**Neurospora crassa 5'-3' exoribonuclease 2 (exr-1) [Q8WZX5]**

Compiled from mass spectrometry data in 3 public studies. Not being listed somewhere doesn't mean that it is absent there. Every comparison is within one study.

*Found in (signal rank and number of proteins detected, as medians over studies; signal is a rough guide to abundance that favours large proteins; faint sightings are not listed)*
• cultured cells	rank 1100 of 3200 (2 studies, 880 to 1400)
• conidia	rank 1600 of 3600 (1 study)
• mycelium	rank 1900 of 3600 (1 study)